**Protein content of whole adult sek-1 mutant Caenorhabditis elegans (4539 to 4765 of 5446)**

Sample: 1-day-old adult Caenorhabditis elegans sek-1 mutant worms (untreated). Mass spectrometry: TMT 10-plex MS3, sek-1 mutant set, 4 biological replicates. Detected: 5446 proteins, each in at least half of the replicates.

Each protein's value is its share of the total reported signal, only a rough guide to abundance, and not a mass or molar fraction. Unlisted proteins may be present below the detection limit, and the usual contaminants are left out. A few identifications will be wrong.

| rank | gene | name | amount (ppm) |
| --- | --- | --- | --- |
| 4539 | crld-1 | Protein disulfide isomerase crld-1 | 24 |
| 4540 | mrpl-21 | Mitochondrial Ribosomal Protein, Large | 24 |
| 4541 | nop-1 | Pseudocleavage protein nop-1 | 24 |
| 4542 | CELE_F32E10.5 | Tudor domain-containing protein | 24 |
| 4543 | psmd-9 | Probable 26S proteasome non-ATPase regulatory subunit 9 | 24 |
| 4544 | snpc-4 | snRNA-activating protein complex subunit 4 homolog | 24 |
| 4545 | daf-4 | Cell surface receptor daf-4 | 24 |
| 4546 | pck-3 | Phosphoenolypyruvate CarboxyKinase | 24 |
| 4547 | CELE_ZC434.7 | Cytochrome c oxidase assembly factor 6 homolog | 24 |
| 4548 | CELE_T21D12.12 | BPTI/Kunitz inhibitor domain-containing protein | 24 |
| 4549 | CELE_F55A12.5 | Telomere_reg-2 domain-containing protein | 24 |
| 4550 | C49C8.5 | Fibrinogen C-terminal domain-containing protein | 24 |
| 4551 | sek-3 | SAPK/ERK kinase | 24 |
| 4552 | mdt-22 | Mediator of RNA polymerase II transcription subunit 22 | 24 |
| 4553 | CELE_R09A1.2 | BTB domain-containing protein | 24 |
| 4554 | nfyb-1 | Nuclear transcription factor Y subunit nfyb-1 | 24 |
| 4555 | CELE_F36D3.1 | AUDH_Cupin domain-containing protein | 24 |
| 4556 | lron-2 | ELRR (Extracellular Leucine-Rich Repeat) ONly | 24 |
| 4557 | elb-1 | ELongin B | 24 |
| 4558 | C16A3.6 | Protein MAK16 homolog | 23 |
| 4559 | CELE_Y87G2A.1 | Uncharacterized protein | 23 |
| 4560 | vet-6 | Very Early Transcript | 23 |
| 4561 | mlt-2 | ANK_REP_REGION domain-containing protein | 23 |
| 4562 | clk-1 | NADPH-dependent 3-demethoxyubiquinone 3-hydroxylase, mitochondrial | 23 |
| 4563 | stdh-1 | Putative steroid dehydrogenase 1 | 23 |
| 4564 | CELE_Y41C4A.9 | Digestive organ expansion factor homolog | 23 |
| 4565 | CELE_F54B3.1 | Protein SZT2 | 23 |
| 4566 | tag-77 | FYVE, RhoGEF and PH domain-containing protein tag-77 | 23 |
| 4567 | CELE_F25B4.4 | Elongator complex protein 6 | 23 |
| 4568 | par-4 | Serine/threonine-protein kinase par-4 | 23 |
| 4569 | par-3 | Partitioning defective protein 3 | 23 |
| 4570 | pcp-4 | Prolyl Carboxy Peptidase like | 23 |
| 4571 | vps-15 | Related to yeast Vacuolar Protein Sorting factor | 23 |
| 4572 | syx-17 | t-SNARE coiled-coil homology domain-containing protein | 23 |
| 4573 | CELE_K04G7.1 | Integrase zinc-binding domain-containing protein | 23 |
| 4574 | CELE_K07B1.4 | Acyltransferase | 23 |
| 4575 | cdc-26 | Anaphase-promoting complex subunit CDC26 | 23 |
| 4576 | blos-7 | BLOC (Biogenesis of Lysosome-related Organelles Complex) and n | 23 |
| 4577 | psr-1 | PhosphatidylSerine Receptor family | 23 |
| 4578 | CELE_T19B10.8 | GPI inositol-deacylase | 23 |
| 4579 | otub-2 | OTUBain deubiquitylating protease homolog | 23 |
| 4580 | sulp-7 | Anion transporter SULP-7d | 23 |
| 4581 | CELE_M28.9 | Prominin-like protein | 23 |
| 4582 | CELE_F55C12.5 | SMP-LTD domain-containing protein | 23 |
| 4583 | ech-1.1 | Enoyl-CoA Hydratase | 23 |
| 4584 | crn-7 | Cell-death-related nuclease 7 | 23 |
| 4585 | C24H11.5 | Gem-associated protein 7 | 23 |
| 4586 | C25H3.11 | Uncharacterized protein | 23 |
| 4587 | C18H7.11 | CUB_2 domain-containing protein | 23 |
| 4588 | athp-1 | AT Hook plus PHD finger transcription factor | 23 |
| 4589 | CELE_Y54E5A.7 | B30.2/SPRY domain-containing protein | 23 |
| 4590 | dct-6 | Protein dct-6 | 23 |
| 4591 | wrt-10 | WaRThog (Hedgehog-like family) | 23 |
| 4592 | CELE_ZK287.7 | RNA_ligase domain-containing protein | 23 |
| 4593 | pid-5 | Protein pid-5 | 23 |
| 4594 | drd-5 | Dietary restriction down regulated | 22 |
| 4595 | ggtb-1 | Probable geranylgeranyl transferase type-2 subunit beta | 22 |
| 4596 | CELE_K11H12.4 | CUB_2 domain-containing protein | 22 |
| 4597 | ell-1 | ELL transcription elongation factor homolog | 22 |
| 4598 | cyh-1 | CYclin H | 22 |
| 4599 | CELE_W01A8.2 | UPF0235 protein | 22 |
| 4600 | nra-1 | Nicotinic receptor-associated protein 1 | 22 |
| 4601 | CELE_T28H10.3 | legumain | 22 |
| 4602 | lin-38 | C2H2-type domain-containing protein | 22 |
| 4603 | C26E6.12 | OBG-type G domain-containing protein | 22 |
| 4604 | CELE_Y54F10BM.1 | PPM-type phosphatase domain-containing protein | 22 |
| 4605 | ifa-3 | Intermediate filament protein ifa-3 | 22 |
| 4606 | CELE_F59A2.5 | L antigen family member 3 | 22 |
| 4607 | ttbk-2 | Tau TuBulin Kinase | 22 |
| 4608 | pfkb-1.2 | 6-phosphofructo-2-kinase/fructose-2,6-bisphosphatase | 22 |
| 4609 | sfxn-2 | Sideroflexin | 22 |
| 4610 | usp-3 | Ubiquitinyl hydrolase 1 | 22 |
| 4611 | C08B6.3 | Glycosyltransferase family 92 protein | 22 |
| 4612 | aip-1 | Arsenite Inducible Protein | 22 |
| 4613 | taf-6.2 | TAF (TBP-associated transcription factor) family | 22 |
| 4614 | mdt-9 | Guanine nucleotide exchange factor MSS4 | 22 |
| 4615 | abhd-3.1 | ABHydrolase Domain containing homolog | 22 |
| 4616 | acox-1.4 | Acyl-coenzyme A oxidase acox-1.4 | 22 |
| 4617 | CELE_Y48E1B.3 | Geranylgeranyl transferase type-1 subunit beta | 22 |
| 4618 | iars-2 | Isoleucyl Amino-acyl tRNA Synthetase | 22 |
| 4619 | cdk-11.2 | Cyclin-dependent kinase 11.2 | 22 |
| 4620 | CELE_Y47H9C.8 | NACHT_N domain-containing protein | 22 |
| 4621 | elo-2 | Long chain fatty acid elongase 2 | 22 |
| 4622 | ech-8 | Enoyl-CoA Hydratase | 22 |
| 4623 | CELE_F16B12.6 | AAA domain-containing protein | 22 |
| 4624 | tag-53 | Putative protein tag-53 | 22 |
| 4625 | col-14 | Cuticle collagen 14 | 22 |
| 4626 | CELE_K07A1.10 | Large ribosomal subunit protein mL64 | 22 |
| 4627 | CELE_Y54G2A.10 | Gliding motility protein GldN | 22 |
| 4628 | CELE_D2045.8 | BTB domain-containing protein | 22 |
| 4629 | CELE_E03H4.8 | COPA/B second beta-propeller domain-containing protein | 22 |
| 4630 | mlc-5 | Myosin-2 essential light chain | 22 |
| 4631 | CELE_F54D10.5 | Uncharacterized protein | 22 |
| 4632 | CELE_Y49F6B.2 | Fcf2 pre-rRNA processing C-terminal domain-containing protein | 22 |
| 4633 | pqn-41 | Polyglutamine-repeat protein pqn-41 | 21 |
| 4634 | cep-1 | Transcription factor cep-1 | 21 |
| 4635 | pdxk-1 | PyriDoXal Kinase homolog | 21 |
| 4636 | cyn-3 | Peptidyl-prolyl cis-trans isomerase 3 | 21 |
| 4637 | tra-1 | Sex-determining transformer protein 1 | 21 |
| 4638 | CELE_F59F4.3 | G_PROTEIN_RECEP_F1_2 domain-containing protein | 21 |
| 4639 | arl-1 | ADP-ribosylation factor-like protein 1 | 21 |
| 4640 | ada-2 | ADA (Histone acetyltransferase complex) subunit | 21 |
| 4641 | ddx-35 | Probable ATP-dependent RNA helicase DHX35 homolog | 21 |
| 4642 | cnnm-1 | Metal transporter cnnm-1 | 21 |
| 4643 | cal-5 | CALmodulin related genes | 21 |
| 4644 | CELE_ZK669.2 | Gamma-interferon-inducible lysosomal thiol reductase | 21 |
| 4645 | arl-5 | ADP-ribosylation factor-like protein 5 | 21 |
| 4646 | kin-5 | Tyrosine-protein kinase | 21 |
| 4647 | CELE_H06A10.1 | DM13 domain-containing protein | 21 |
| 4648 | dyrb-1 | Dynein light chain roadblock | 21 |
| 4649 | CELE_D1086.6 | DUF19 domain-containing protein | 21 |
| 4650 | metl-5 | rRNA N(6)-adenosine-methyltransferase metl-5 | 21 |
| 4651 | C01G5.5 | NADP-dependent oxidoreductase domain-containing protein | 21 |
| 4652 | B0303.14 | Uncharacterized protein B0303.14 | 21 |
| 4653 | CELE_T25G3.1 | DUF4604 domain-containing protein | 21 |
| 4654 | sut-1 | SUppressor of Tau pathology | 21 |
| 4655 | ugt-41 | UDP-GlucuronosylTransferase | 21 |
| 4656 | sdpn-1 | SynDaPiN (Synaptic dynamin binding protein) homolog | 21 |
| 4657 | CELE_K09C4.10 | SPK domain-containing protein | 21 |
| 4658 | acp-1 | Putative acid phosphatase 1 | 21 |
| 4659 | enpp-1 | Ectonucleotide pyrophosphatase/phosphodiesterase C27A7.1 | 21 |
| 4660 | tag-353 | Ubiquitin-like domain-containing protein | 21 |
| 4661 | CELE_R09F10.1 | Papain family cysteine protease | 21 |
| 4662 | C40H1.7 | Fungal lipase-type domain-containing protein | 21 |
| 4663 | ced-6 | Cell death protein 6 | 21 |
| 4664 | mtcu-2 | Protein MTO1 homolog, mitochondrial | 21 |
| 4665 | C03G6.17 | DUF1248 domain-containing protein | 21 |
| 4666 | CELE_R06C1.4 | RRM domain-containing protein | 21 |
| 4667 | ptr-24 | PaTched Related family | 21 |
| 4668 | nhx-4 | Sodium/hydrogen exchanger | 21 |
| 4669 | arp-11 | Actin-Related Proteins | 20 |
| 4670 | C50B8.1 | RRM domain-containing protein | 20 |
| 4671 | mif-2 | MIF (Macrophage migration Inhibitory Factor) related | 20 |
| 4672 | ugt-13 | UDP-GlucuronosylTransferase | 20 |
| 4673 | CELE_Y39G10AR.11 | TPR_MLP1_2 domain-containing protein | 20 |
| 4674 | CELE_F17B5.8 | Fuz_longin_1 domain-containing protein | 20 |
| 4675 | CELE_VC5.2 | Laminin EGF-like domain-containing protein | 20 |
| 4676 | CELE_W07E11.1 | glutamate synthase (NADH) | 20 |
| 4677 | dpff-1 | Zinc finger protein dpff-1 | 20 |
| 4678 | lgc-32 | Ligand-Gated ion Channel | 20 |
| 4679 | CELE_F41D9.2 | DOMON domain-containing protein | 20 |
| 4680 | CELE_T02B5.3 | Carboxylic ester hydrolase | 20 |
| 4681 | gei-3 | GEX Interacting protein | 20 |
| 4682 | CELE_Y66D12A.10 | MITD1 C-terminal phospholipase D-like domain-containing protein | 20 |
| 4683 | mrps-11 | Mitochondrial Ribosomal Protein, Small | 20 |
| 4684 | CELE_Y34B4A.4 | Rap guanine nucleotide exchange factor 1 | 20 |
| 4685 | C49C3.9 | CUB_2 domain-containing protein | 20 |
| 4686 | hrdl-1 | E3 ubiquitin-protein ligase hrd-like protein 1 | 20 |
| 4687 | kin-4 | Protein KINase | 20 |
| 4688 | cfap-20 | Cilia- and flagella-associated protein 20 | 20 |
| 4689 | CELE_F20D1.3 | Protein Skeletor | 20 |
| 4690 | CELE_F48E8.2 | E2F-associated phosphoprotein | 20 |
| 4691 | C15H9.5 | GOST seven transmembrane domain-containing protein | 20 |
| 4692 | CELE_R10E9.2 | Major sperm protein | 20 |
| 4693 | CELE_Y55F3AR.1 | Cytochrome OXidase assembly protein | 20 |
| 4694 | clec-73 | C-type LECtin | 20 |
| 4695 | CELE_Y54G11A.9 | FeS cluster biogenesis domain-containing protein | 20 |
| 4696 | C06G3.6 | ZZ-type domain-containing protein | 20 |
| 4697 | clr-1 | protein-tyrosine-phosphatase | 20 |
| 4698 | ras-1 | GTP binding protein | 20 |
| 4699 | CELE_H24G06.1 | WD_REPEATS_REGION domain-containing protein | 20 |
| 4700 | CELE_R01B10.6 | Uncharacterized protein | 20 |
| 4701 | pqn-83 | Prion-like-(Q/N-rich)-domain-bearing protein | 20 |
| 4702 | row-1 | Relative of Woc homolog | 20 |
| 4703 | larp-5 | LARP (RNA binding La related protein) homolog | 20 |
| 4704 | ced-4 | Cell death protein 4 | 20 |
| 4705 | B0513.4 | Transposase | 20 |
| 4706 | lsy-27 | Zinc finger protein lsy-27 | 20 |
| 4707 | CELE_T28B4.1 | F-box domain-containing protein | 20 |
| 4708 | nas-20 | Zinc metalloproteinase nas-20 | 20 |
| 4709 | acs-2 | Fatty Acid CoA Synthetase family | 20 |
| 4710 | din-1 | Daf-12-interacting protein 1 | 20 |
| 4711 | num-1 | NUMb related | 20 |
| 4712 | CELE_F20D6.5 | CHK kinase-like domain-containing protein | 20 |
| 4713 | CELE_F39H11.1 | Craniofacial development protein 1 | 20 |
| 4714 | CELE_F57C9.4 | C2H2-type domain-containing protein | 20 |
| 4715 | gpcp-1 | Putative glycerophosphocholine phosphodiesterase GPCPD1 homolog 1 | 20 |
| 4716 | mvb-12 | MVB (Yeast MultiVesicular Body sorting factor) related | 20 |
| 4717 | atg-13 | Autophagy-related protein 13 homolog | 20 |
| 4718 | CELE_Y75B8A.8 | ARC105/Med15 mediator subunit C-terminal domain-containing protein | 20 |
| 4719 | cls-1 | Protein CLASP-1 | 20 |
| 4720 | CELE_F53C3.1 | Protein kinase domain-containing protein | 19 |
| 4721 | pghm-1 | Probable peptidylglycine alpha-hydroxylating monooxygenase 1 | 19 |
| 4722 | timm-17B.1 | Probable mitochondrial import inner membrane translocase subunit tim-17B.1 | 19 |
| 4723 | CELE_Y105C5B.15 | Purple acid phosphatase | 19 |
| 4724 | R08D7.5 | Uncharacterized calcium-binding protein R08D7.5 | 19 |
| 4725 | CELE_K09F5.6 | Protein tincar | 19 |
| 4726 | CELE_Y32H12A.8 | WDR59/RTC1-like RING zinc finger domain-containing protein | 19 |
| 4727 | CELE_F31D4.2 | Sugar phosphate phosphatase | 19 |
| 4728 | C04F12.5 | Activin_recp domain-containing protein | 19 |
| 4729 | CELE_R07E5.15 | Major sperm protein | 19 |
| 4730 | CELE_F59D12.5 | COMM domain-containing protein | 19 |
| 4731 | CELE_Y73B6BL.31 | Sugar phosphate transporter domain-containing protein | 19 |
| 4732 | drsh-1 | Ribonuclease 3 | 19 |
| 4733 | CELE_Y69A2AR.32 | K Homology domain-containing protein | 19 |
| 4734 | CELE_F57B10.4 | Protein MRVI1 | 19 |
| 4735 | CELE_Y60A3A.21 | Conserved secreted protein | 19 |
| 4736 | CELE_ZK856.5 | Metallophos domain-containing protein | 19 |
| 4737 | CELE_F58D5.7 | Uncharacterized protein | 19 |
| 4738 | D2096.6 | Uncharacterized protein D2096.6 | 19 |
| 4739 | cdc-25.1 | M-phase inducer phosphatase cdc-25.1 | 19 |
| 4740 | CELE_Y67D8A.2 | Phosphorylase b kinase regulatory subunit | 19 |
| 4741 | add-1 | Adducin-related protein 1 | 19 |
| 4742 | acs-3 | Fatty Acid CoA Synthetase family | 19 |
| 4743 | CELE_T06D4.1 | Type VI secretion system protein TssA | 19 |
| 4744 | CELE_Y71H2B.1 | ACB domain-containing protein | 19 |
| 4745 | CELE_ZK1055.6 | Protein F37C4.5 | 19 |
| 4746 | CELE_T16G1.7 | CHK kinase-like domain-containing protein | 19 |
| 4747 | tps-1 | Alpha,alpha-trehalose-phosphate synthase [UDP-forming] 1 | 19 |
| 4748 | CELE_K09G1.1 | MARVEL domain-containing protein | 19 |
| 4749 | C53B4.4 | PDZ Domain containing | 19 |
| 4750 | oxi-1 | OXidative stress Induced | 19 |
| 4751 | vps-39 | Vacuolar protein sorting-associated protein 39 homolog | 19 |
| 4752 | tag-241 | Girdin | 19 |
| 4753 | CELE_Y62E10A.20 | Tim44-like domain-containing protein | 19 |
| 4754 | apc-17 | Anaphase Promoting Complex see also mat | 19 |
| 4755 | CELE_F13H8.5 | Domain of unknown function DB domain-containing protein | 19 |
| 4756 | tba-1 | Tubulin alpha chain | 19 |
| 4757 | CELE_T10H9.8 | EF-hand domain-containing protein | 19 |
| 4758 | htp-1 | Him-Three Paralog | 19 |
| 4759 | CELE_F20G2.3 | CRAL-TRIO domain-containing protein | 19 |
| 4760 | F37A4.4 | Ankyrin repeat-containing protein F37A4.4 | 19 |
| 4761 | zgpa-1 | Zinc finger G-PAtch domain-containing protein homolog | 19 |
| 4762 | CELE_Y45G5AM.3 | FBA_2 domain-containing protein | 19 |
| 4763 | him-14 | MutS protein homolog him-14 | 19 |
| 4764 | C26B9.1 | PH domain-containing protein | 19 |
| 4765 | F08B12.4 | Uncharacterized protein F08B12.4 | 19 |